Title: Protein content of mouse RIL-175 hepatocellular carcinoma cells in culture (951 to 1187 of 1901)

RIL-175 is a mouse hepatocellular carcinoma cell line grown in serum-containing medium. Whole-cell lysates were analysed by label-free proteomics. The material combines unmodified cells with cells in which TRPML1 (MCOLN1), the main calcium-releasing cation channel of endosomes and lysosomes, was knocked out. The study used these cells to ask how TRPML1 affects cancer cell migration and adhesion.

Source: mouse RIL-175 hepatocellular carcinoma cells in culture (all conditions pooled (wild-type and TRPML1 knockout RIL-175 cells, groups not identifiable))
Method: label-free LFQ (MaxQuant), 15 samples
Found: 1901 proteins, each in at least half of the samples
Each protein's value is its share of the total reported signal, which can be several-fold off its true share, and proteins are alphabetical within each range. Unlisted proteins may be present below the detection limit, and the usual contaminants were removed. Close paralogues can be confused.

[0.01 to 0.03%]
Abcf1 (ATP-binding cassette sub-family F member 1) [Q6P542]
Acaa1a/Acaa1b (3-ketoacyl-CoA thiolase A, peroxisomal) [Q921H8]
Acot13 (Acyl-coenzyme A thioesterase 13) [Q9CQR4]
Acot9/Acot10 (Acyl-coenzyme A thioesterase 9, mitochondrial) [Q9R0X4]
Acox1 (Peroxisomal acyl-coenzyme A oxidase 1) [Q9R0H0]
Acsl4 (Long-chain-fatty-acid--CoA ligase 4) [Q9QUJ7]
Acsl5 (Long-chain-fatty-acid--CoA ligase 5) [Q8JZR0]
Actl6a (Actin-like protein 6A) [Q9Z2N8]
Adsl (Adenylosuccinate lyase) [P54822]
Afdn (Afadin) [Q9QZQ1]
Ahsa1 (Activator of 90 kDa heat shock protein ATPase homolog 1) [Q8BK64]
Akr1c13 (Aldo-keto reductase family 1 member C13) [Q8VC28]
Ap1b1 (AP-1 complex subunit beta-1) [O35643]
Ap2m1 (AP-2 complex subunit mu) [P84091]
Arfip1 (Arfaptin-1) [G5E8V9]
Arglu1 (Arginine and glutamate-rich protein 1) [Q3UL36]
Arhgef2 (Rho guanine nucleotide exchange factor 2) [Q60875]
Arpc2 (Actin-related protein 2/3 complex subunit 2) [Q9CVB6]
Atp1b1 (Sodium/potassium-transporting ATPase subunit beta-1) [P14094]
Atp2b1 (Plasma membrane calcium-transporting ATPase 1) [G5E829]
Atp5pf (ATP synthase peripheral stalk subunit F6, mitochondrial) [P97450]
Atp6v1a (V-type proton ATPase catalytic subunit A) [P50516]
Atxn2 (Ataxin-2) [O70305]
Bag2 (BAG family molecular chaperone regulator 2) [Q91YN9]
Baiap2l1 (BAR/IMD domain-containing adapter protein 2-like 1) [Q9DBJ3]
Banf1 (Barrier-to-autointegration factor) [O54962]
Bcat2 (Branched-chain-amino-acid aminotransferase, mitochondrial) [O35855]
Blvra (Biliverdin reductase A) [Q9CY64]
Bop1 (Ribosome biogenesis protein BOP1) [P97452]
Bpnt1 (3'(2'),5'-bisphosphate nucleotidase 1) [Q9Z0S1]
Bub3 (Mitotic checkpoint protein BUB3) [Q9WVA3]
Cav1 (Caveolin-1) [P49817]
Ccdc124 (Coiled-coil domain-containing protein 124) [Q9D8X2]
Ccdc47 (PAT complex subunit CCDC47) [Q9D024]
Cdc5l (Cell division cycle 5-like protein) [Q6A068]
Celf1 (CUGBP Elav-like family member 1) [P28659]
Cgn (Cingulin) [P59242]
Chchd3 (MICOS complex subunit Mic19) [Q9CRB9]
Clip1 (CAP-Gly domain-containing linker protein 1) [Q922J3]
Cnn2 (Calponin-2) [Q08093]
Copb2 (Coatomer subunit beta') [O55029]
Copg1 (Coatomer subunit gamma-1) [Q9QZE5]
Cops3 (COP9 signalosome complex subunit 3) [O88543]
Copz1 (Coatomer subunit zeta-1) [P61924]
Csnk2a1 (Casein kinase II subunit alpha) [Q60737]
Csrp2 (Cysteine and glycine-rich protein 2) [P97314]
Ctps1 (CTP synthase 1) [P70698]
Ctsd (Cathepsin D) [P18242]
Cyb5b (Cytochrome b5 type B) [Q9CQX2]
Cyc1 (Cytochrome c1, heme protein, mitochondrial) [Q9D0M3]
Dctn1 (Dynactin subunit 1) [O08788]
Dctn2 (Dynactin subunit 2) [Q99KJ8]
Ddah1 (N(G),N(G)-dimethylarginine dimethylaminohydrolase 1) [Q9CWS0]
Ddx19a (ATP-dependent RNA helicase DDX19A) [Q61655]
Ddx56 (Probable ATP-dependent RNA helicase DDX56) [Q9D0R4]
Ddx6 (Probable ATP-dependent RNA helicase DDX6) [P54823]
Dkc1 (H/ACA ribonucleoprotein complex subunit DKC1) [Q9ESX5]
Dlat (Dihydrolipoyllysine-residue acetyltransferase component of pyruvate dehydrogenase complex, mitochondrial) [Q8BMF4]
Dlst (Dihydrolipoyllysine-residue succinyltransferase component of 2-oxoglutarate dehydrogenase complex, mitochondrial) [Q9D2G2]
Dnaja1 (DnaJ homolog subfamily A member 1) [P63037]
Dpp3 (Dipeptidyl peptidase 3) [Q99KK7]
Dst (Dystonin) [Q91ZU6]
Dync1i2 (Cytoplasmic dynein 1 intermediate chain 2) [O88487]
Ebna1bp2 (Probable rRNA-processing protein EBP2) [Q9D903]
Edf1 (Endothelial differentiation-related factor 1) [Q9JMG1]
Ehd1 (EH domain-containing protein 1) [Q9WVK4]
Eif3f (Eukaryotic translation initiation factor 3 subunit F) [Q9DCH4]
Eif3k (Eukaryotic translation initiation factor 3 subunit K) [Q9DBZ5]
Eif4ebp1 (Eukaryotic translation initiation factor 4E-binding protein 1) [Q60876]
Eif4g2 (Eukaryotic translation initiation factor 4 gamma 2) [Q62448]
Eif5 (Eukaryotic translation initiation factor 5) [P59325]
Emd (Emerin) [O08579]
Erlin2 (Erlin-2) [Q8BFZ9]
Ero1a (ERO1-like protein alpha) [Q8R180]
F11r (Junctional adhesion molecule A) [O88792]
Fam136a (Protein FAM136A) [Q9CR98]
Fam3c (Protein FAM3C) [Q91VU0]
Farp1 (FERM, ARHGEF and pleckstrin domain-containing protein 1) [F8VPU2]
Farsb (Phenylalanine--tRNA ligase beta subunit) [Q9WUA2]
Fkbp3 (Peptidyl-prolyl cis-trans isomerase FKBP3) [Q62446]
Fkbp5 (Peptidyl-prolyl cis-trans isomerase FKBP5) [Q64378]
Flii (Protein flightless-1 homolog) [Q9JJ28]
Gcn1 (Stalled ribosome sensor GCN1) [E9PVA8]
Glod4 (Glyoxalase domain-containing protein 4) [Q9CPV4]
Gng5 (Guanine nucleotide-binding protein G(I)/G(S)/G(O) subunit gamma-5) [Q80SZ7]
Golm1 (Golgi membrane protein 1) [Q91XA2]
Gps1 (COP9 signalosome complex subunit 1) [Q99LD4]
Grn (Progranulin) [P28798]
Gsdmd (Gasdermin-D) [Q9D8T2]
Gsta4 (Glutathione S-transferase A4) [P24472]
Gstm1 (Glutathione S-transferase Mu 1) [P10649]
Gtf2f2 (General transcription factor IIF subunit 2) [Q8R0A0]
H2ac21 (Histone H2A type 2-B) [Q64522]
Hadhb (Trifunctional enzyme subunit beta, mitochondrial) [Q99JY0]
Hagh (Hydroxyacylglutathione hydrolase, mitochondrial) [Q99KB8]
Hars1 (Histidine--tRNA ligase, cytoplasmic) [Q61035]
Hk1 (Hexokinase-1) [P17710]
Hmgcs1 (Hydroxymethylglutaryl-CoA synthase, cytoplasmic) [Q8JZK9]
Hnrnph2 (Heterogeneous nuclear ribonucleoprotein H2) [P70333]
Hp1bp3 (Heterochromatin protein 1-binding protein 3) [Q3TEA8]
Hspa4l (Heat shock 70 kDa protein 4L) [P48722]
Iars1 (Isoleucine--tRNA ligase, cytoplasmic) [Q8BU30]
Idh3g (Isocitrate dehydrogenase [NAD] subunit gamma 1, mitochondrial) [P70404]
Igf2bp3 (Insulin-like growth factor 2 mRNA-binding protein 3) [Q9CPN8]
Ilf2 (Interleukin enhancer-binding factor 2) [Q9CXY6]
Ilf3 (Interleukin enhancer-binding factor 3) [Q9Z1X4]
Inf2 (Inverted formin-2) [Q0GNC1]
Ipo7 (Importin-7) [Q9EPL8]
Isyna1 (Inositol-3-phosphate synthase 1) [Q9JHU9]
Itga6 (Integrin alpha-6) [Q61739]
Itgav (Integrin alpha-V) [P43406]
Itpa (Inosine triphosphate pyrophosphatase) [Q9D892]
Ivd (Isovaleryl-CoA dehydrogenase, mitochondrial) [Q9JHI5]
Jpt1 (Jupiter microtubule associated homolog 1) [P97825]
Kgd4 (Alpha-ketoglutarate dehydrogenase component 4) [Q9CQX8]
Kpna4 (Importin subunit alpha-3) [O35343]
Ktn1 (Kinectin) [Q61595]
Lamp2 (Lysosome-associated membrane glycoprotein 2) [P17047]
Lamtor5 (Ragulator complex protein LAMTOR5) [Q9D1L9]
Larp1 (La-related protein 1) [Q6ZQ58]
Ldlr (Low-density lipoprotein receptor) [P35951]
Letm1 (Mitochondrial proton/calcium exchanger protein) [Q9Z2I0]
Luc7l2 (Putative RNA-binding protein Luc7-like 2) [Q7TNC4]
Lxn (Latexin) [P70202]
Manf (Mesencephalic astrocyte-derived neurotrophic factor) [Q9CXI5]
Map1b (Microtubule-associated protein 1B) [P14873]
Mavs (Mitochondrial antiviral-signaling protein) [Q8VCF0]
Mbnl1 (Muscleblind-like protein 1) [Q9JKP5]
Mcm3 (DNA replication licensing factor MCM3) [P25206]
Metap1 (Methionine aminopeptidase 1) [Q8BP48]
Mfap1b/Mfap1a (Microfibrillar-associated protein 1B) [C0HKD9]
Mia3 (Transport and Golgi organization protein 1 homolog) [Q8BI84]
Misp (Mitotic interactor and substrate of PLK1) [Q9D279]
Mphosph10 (U3 small nucleolar ribonucleoprotein protein MPP10) [Q810V0]
Mthfd1l (Monofunctional C1-tetrahydrofolate synthase, mitochondrial) [Q3V3R1]
Myo18a (Unconventional myosin-XVIIIa) [Q9JMH9]
Nat10 (RNA cytidine acetyltransferase) [Q8K224]
Ncaph (Condensin complex subunit 2) [Q8C156]
Ndufa2 (NADH dehydrogenase [ubiquinone] 1 alpha subcomplex subunit 2) [Q9CQ75]
Ndufa7 (NADH dehydrogenase [ubiquinone] 1 alpha subcomplex subunit 7) [Q9Z1P6]
Ndufa8 (NADH dehydrogenase [ubiquinone] 1 alpha subcomplex subunit 8) [Q9DCJ5]
Nhp2 (H/ACA ribonucleoprotein complex subunit 2) [Q9CRB2]
Niban1 (Protein Niban 1) [Q3UW53]
Niban2 (Protein Niban 2) [Q8R1F1]
Noc2l (Nucleolar complex protein 2 homolog) [Q9WV70]
Nomo1 (BOS complex subunit NOMO1) [Q6GQT9]
Npepps (Puromycin-sensitive aminopeptidase) [Q11011]
Nsf (Vesicle-fusing ATPase) [P46460]
Nucb1 (Nucleobindin-1) [Q02819]
Nup35 (Nucleoporin NUP35) [Q8R4R6]
Nup85 (Nuclear pore complex protein Nup85) [Q8R480]
Oat (Ornithine aminotransferase, mitochondrial) [P29758]
Pabpn1 (Polyadenylate-binding protein 2) [Q8CCS6]
Pacsin2 (Protein kinase C and casein kinase substrate in neurons protein 2) [Q9WVE8]
Pafah1b1 (Platelet-activating factor acetylhydrolase IB subunit beta) [P63005]
Pdhx (Pyruvate dehydrogenase protein X component, mitochondrial) [Q8BKZ9]
Pdxdc1 (Pyridoxal-dependent decarboxylase domain-containing protein 1) [Q99K01]
Pelp1 (Proline-, glutamic acid- and leucine-rich protein 1) [Q9DBD5]
Pfdn1 (Prefoldin subunit 1) [Q9CWM4]
Pgp (Glycerol-3-phosphate phosphatase) [Q8CHP8]
Pgrmc1 (Membrane-associated progesterone receptor component 1) [O55022]
Phf5a (PHD finger-like domain-containing protein 5A) [P83870]
Picalm (Phosphatidylinositol-binding clathrin assembly protein) [Q7M6Y3]
Pin1 (Peptidyl-prolyl cis-trans isomerase NIMA-interacting 1) [Q9QUR7]
Pmm2 (Phosphomannomutase 2) [Q9Z2M7]
Polr2c (DNA-directed RNA polymerase II subunit RPB3) [P97760]
Ppp1r14b (Protein phosphatase 1 regulatory subunit 14B) [Q62084]
Ppp2r2a (Serine/threonine-protein phosphatase 2A 55 kDa regulatory subunit B alpha isoform) [Q6P1F6]
Prkar1a (cAMP-dependent protein kinase type I-alpha regulatory subunit) [Q9DBC7]
Prmt1 (Protein arginine N-methyltransferase 1) [Q9JIF0]
Prpf3 (U4/U6 small nuclear ribonucleoprotein Prp3) [Q922U1]
Prpf40a (Pre-mRNA-processing factor 40 homolog A) [Q9R1C7]
Prpf6 (Pre-mRNA-processing factor 6) [Q91YR7]
Psip1 (PC4 and SFRS1-interacting protein) [Q99JF8]
Psmb2 (Proteasome subunit beta type-2) [Q9R1P3]
Psmd12 (26S proteasome non-ATPase regulatory subunit 12) [Q9D8W5]
Psmd7 (26S proteasome non-ATPase regulatory subunit 7) [P26516]
Psmd8 (26S proteasome non-ATPase regulatory subunit 8) [Q9CX56]
Pspc1 (Paraspeckle component 1) [Q8R326]
Pycr2 (Pyrroline-5-carboxylate reductase 2) [Q922Q4]
Pym1 (Partner of Y14 and mago) [Q8CHP5]
Q9D937 (Uncharacterized protein C11orf98 homolog)
Rab35 (Ras-related protein Rab-35) [Q6PHN9]
Rab8a (Ras-related protein Rab-8A) [P55258]
Rad23b (UV excision repair protein RAD23 homolog B) [P54728]
Rbm15 (RNA-binding protein 15) [Q0VBL3]
Rbm25 (RNA-binding protein 25) [B2RY56]
Rbm39 (RNA-binding protein 39) [Q8VH51]
RTRAF (RNA transcription, translation and transport factor protein) [Q9CQE8]
Samhd1 (Deoxynucleoside triphosphate triphosphohydrolase SAMHD1) [Q60710]
Sec13 (Protein SEC13 homolog) [Q9D1M0]
Sf3a2 (Splicing factor 3A subunit 2) [Q62203]
Shmt1 (Serine hydroxymethyltransferase, cytosolic) [P50431]
Slc25a1 (Tricarboxylate transport protein, mitochondrial) [Q8JZU2]
Slc25a11 (Mitochondrial 2-oxoglutarate/malate carrier protein) [Q9CR62]
Slc25a13 (Electrogenic aspartate/glutamate antiporter SLC25A13, mitochondrial) [Q9QXX4]
Slc39a7 (Zinc transporter SLC39A7) [Q31125]
Slc7a5 (Large neutral amino acids transporter small subunit 1) [Q9Z127]
Smarca5 (SWI/SNF-related matrix-associated actin-dependent regulator of chromatin subfamily A member 5) [Q91ZW3]
Smndc1 (Survival of motor neuron-related-splicing factor 30) [Q8BGT7]
Snw1 (SNW domain-containing protein 1) [Q9CSN1]
Snx2 (Sorting nexin-2) [Q9CWK8]
Snx5 (Sorting nexin-5) [Q9D8U8]
Specc1 (Cytospin-B) [Q5SXY1]
Sqor (Sulfide:quinone oxidoreductase, mitochondrial) [Q9R112]
Sri (Sorcin) [Q6P069]
Srm (Spermidine synthase) [Q64674]
Srp54 (Signal recognition particle subunit SRP54) [P14576]
Srprb (Signal recognition particle receptor subunit beta) [P47758]
Srsf2 (Serine/arginine-rich splicing factor 2) [Q62093]
Ssrp1 (FACT complex subunit SSRP1) [Q08943]
Stt3a (Dolichyl-diphosphooligosaccharide--protein glycosyltransferase subunit STT3A) [P46978]
Stub1 (E3 ubiquitin-protein ligase CHIP) [Q9WUD1]
Suclg2 (Succinate--CoA ligase [GDP-forming] subunit beta, mitochondrial) [Q9Z2I8]
Suox (Sulfite oxidase, mitochondrial) [Q8R086]
Surf4 (Surfeit locus protein 4) [Q64310]
Thop1 (Thimet oligopeptidase) [Q8C1A5]
Tm9sf3 (Transmembrane 9 superfamily member 3) [Q9ET30]
Tmod3 (Tropomodulin-3) [Q9JHJ0]
Tnks1bp1 (182 kDa tankyrase-1-binding protein) [P58871]
Top2a (DNA topoisomerase 2-alpha) [Q01320]
Tpd52 (Tumor protein D52) [Q62393]
Tpd52l2 (Tumor protein D54) [Q9CYZ2]
Trim25 (E3 ubiquitin/ISG15 ligase TRIM25) [Q61510]
Uggt1 (UDP-glucose:glycoprotein glucosyltransferase 1) [Q6P5E4]
Uqcrb (Cytochrome b-c1 complex subunit 7) [Q9D855]
Uqcrh (Cytochrome b-c1 complex subunit 6, mitochondrial) [P99028]
Wars1 (Tryptophan--tRNA ligase, cytoplasmic) [P32921]
Wbp11 (WW domain-binding protein 11) [Q923D5]
Wdr12 (Ribosome biogenesis protein WDR12) [Q9JJA4]
Wdr43 (WD repeat-containing protein 43) [Q6ZQL4]
Wfdc2 (WAP four-disulfide core domain protein 2) [Q9DAU7]
Xpnpep1 (Xaa-Pro aminopeptidase 1) [Q6P1B1]
Xpo1 (Exportin-1) [Q6P5F9]
Yars1 (Tyrosine--tRNA ligase, cytoplasmic) [Q91WQ3]
Yars2 (Tyrosine--tRNA ligase, mitochondrial) [Q8BYL4]
Znf326 (DBIRD complex subunit ZNF326) [O88291]